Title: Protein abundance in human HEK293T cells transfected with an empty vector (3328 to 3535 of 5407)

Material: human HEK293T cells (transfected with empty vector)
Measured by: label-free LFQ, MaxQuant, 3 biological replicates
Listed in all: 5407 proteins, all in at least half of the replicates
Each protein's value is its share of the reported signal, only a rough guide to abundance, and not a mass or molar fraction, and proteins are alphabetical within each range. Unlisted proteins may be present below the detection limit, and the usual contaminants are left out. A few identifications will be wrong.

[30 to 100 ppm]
AARSD1 [Q9BTE6]
AGPAT4 [Q9NRZ5]
AHCTF1 [Q8WYP5]
AKAP9 [Q99996]
AKT3 [Q9Y243]
ALDH1L1 [O75891]
ANKRD28 [O15084]
ANKS1A [Q92625]
ARFGAP3 [Q9NP61]
ARG2 [P78540]
ARHGEF1 [Q92888]
ARRB2 [P32121]
ASAH1 [Q13510]
ASDURF [L0R819]
ATF7IP [Q6VMQ6]
ATG16L1 [Q676U5]
ATL2 [Q8NHH9]
ATP13A1 [Q9HD20]
B3GLCT [Q6Y288]
BAG4 [O95429]
C1orf122 [Q6ZSJ8]
C1orf52 [Q8N6N3]
CARNMT1 [Q8N4J0]
CARS2 [Q9HA77]
CBL [P22681]
CBX8 [Q9HC52]
CCDC25 [Q86WR0]
CDC123 [O75794]
CDIPT [O14735]
CEP41 [Q9BYV8]
CFAP36 [Q96G28]
CHAF1A [Q13111]
CHCHD1 [Q96BP2]
CHEK2 [O96017]
CHP1 [Q99653]
CLCN3 [P51790]
CNNM3 [Q8NE01]
CNOT9 [Q92600]
COX15 [Q7KZN9]
CPPED1 [Q9BRF8]
CPT1A [P50416]
CRELD2 [Q6UXH1]
CTU2 [Q2VPK5]
CUEDC2 [Q9H467]
CUX1 [P39880]
CYP20A1 [Q6UW02]
CYTH3/CYTH1/CYTH2 [O43739]
DBT [P11182]
DDA1 [Q9BW61]
DDX24 [Q9GZR7]
DESI1 [Q6ICB0]
DIAPH2 [O60879]
DLG1 [Q12959]
DLGAP5 [Q15398]
DNAJB12 [Q9NXW2]
EFL1 [Q7Z2Z2]
ELP3 [Q9H9T3]
EPS8 [Q12929]
ERGIC2 [Q96RQ1]
ERMP1 [Q7Z2K6]
FHIT [P49789]
FHL3 [Q13643]
FKBP7 [Q9Y680]
FLAD1 [Q8NFF5]
FNTB [P49356]
FSD1 [Q9BTV5]
GCLC [P48506]
GEMIN6 [Q8WXD5]
GINS2 [Q9Y248]
GLE1 [Q53GS7]
GPATCH4 [Q5T3I0]
GRPEL2 [Q8TAA5]
GSTZ1 [O43708]
GTF2E2 [P29084]
GTF2H3 [Q13889]
HDHD2 [Q9H0R4]
HIP1R [O75146]
HS2ST1 [Q7LGA3]
HTT [P42858]
IFRD2 [Q12894]
INTS14 [Q96SY0]
ISY1 [Q9ULR0]
KIN [O60870]
KTI12 [Q96EK9]
LAMTOR2 [Q9Y2Q5]
LANCL2 [Q9NS86]
LCMT1 [Q9UIC8]
LLGL1 [Q15334]
LMAN2L [Q9H0V9]
MACF1 [Q9UPN3]
MAP3K7 [O43318]
MAP7D3 [Q8IWC1]
MCCC1 [Q96RQ3]
MEAK7 [Q6P9B6]
MECR [Q9BV79]
METTL16 [Q86W50]
MICALL1 [Q8N3F8]
MLLT1 [Q03111]
MPZL1 [O95297]
MRPL14 [Q6P1L8]
MRPL28 [Q13084]
MTCH1 [Q9NZJ7]
MYCBP2 [O75592]
MYO1D [O94832]
NCOA7 [Q8NI08]
NDUFV3 [P56181]
NHEJ1 [Q9H9Q4]
NME7 [Q9Y5B8]
NOP9 [Q86U38]
NR2F1 [P10589]
NSUN6 [Q8TEA1]
NT5C3B [Q969T7]
NUDT12 [Q9BQG2]
NUDT3 [O95989]
OARD1 [Q9Y530]
PAAF1 [Q9BRP4]
PCF11 [O94913]
PDPR [Q8NCN5]
PEX5 [P50542]
PHACTR4 [Q8IZ21]
PIGK [Q92643]
PIP4K2C [Q8TBX8]
PLCL2 [Q9UPR0]
POLE2 [P56282]
POLR3E [Q9NVU0]
POLRMT [O00411]
PPP1R14C [Q8TAE6]
PPP2R5D [Q14738]
PPT1 [P50897]
PRPF39 [Q86UA1]
PRTFDC1 [Q9NRG1]
PSEN2 [P49810]
PTER [Q96BW5]
PTK2 [Q05397]
PTP4A2 [Q12974]
PTPN13 [Q12923]
QRSL1 [Q9H0R6]
RAB2B [Q8WUD1]
RAB32 [Q13637]
RAB3D [O95716]
RACGAP1 [Q9H0H5]
RAF1 [P04049]
REXO4 [Q9GZR2]
RIPK1 [Q13546]
RPAP2 [Q8IXW5]
RXRB [P28702]
SACS [Q9NZJ4]
SAP30BP [Q9UHR5]
SDAD1 [Q9NVU7]
SERPINB1 [P30740]
SGF29 [Q96ES7]
SKIC3 [Q6PGP7]
SLC12A2 [P55011]
SLC25A19 [Q9HC21]
SLC29A1 [Q99808]
SLC4A7 [Q9Y6M7]
SMARCD2 [Q92925]
SNX4 [O95219]
SPC25 [Q9HBM1]
SQLE [Q14534]
SQSTM1 [Q13501]
SRC [P12931]
SRPK2 [P78362]
STAMBP [O95630]
STAU2 [Q9NUL3]
STRN [O43815]
STXBP3 [O00186]
SYNJ1 [O43426]
SZRD1 [Q7Z422]
TBL1X/TBL1Y [O60907]
TCEAL4 [Q96EI5]
TCF20 [Q9UGU0]
TCF25 [Q9BQ70]
TDRKH [Q9Y2W6]
TFIP11 [Q9UBB9]
TIMELESS [Q9UNS1]
TK1 [P04183]
TMEM214 [Q6NUQ4]
TOX4 [O94842]
TRAF2 [Q12933]
TRAM1 [Q15629]
TRAPPC3 [O43617]
TRMT5 [Q32P41]
TTC38 [Q5R3I4]
TUBGCP3 [Q96CW5]
UBAC2 [Q8NBM4]
UBE3A [Q05086]
UBE3C [Q15386]
UPF2 [Q9HAU5]
UQCC6 [Q69YU5]
URI1 [O94763]
USP22 [Q9UPT9]
VASP [P50552]
VMA21 [Q3ZAQ7]
WAPL [Q7Z5K2]
WASHC5 [Q12768]
WDR70 [Q9NW82]
WDR74 [Q6RFH5]
WIZ [O95785]
XIAP [P98170]
YJU2 [Q9BW85]
YME1L1 [Q96TA2]
YOD1 [Q5VVQ6]
ZBTB39 [O15060]
ZFYVE16 [Q7Z3T8]
ZNF146 [Q15072]
ZNF629 [Q9UEG4]
ZNG1A/ZNG1E/ZNG1C/… [Q9BRT8]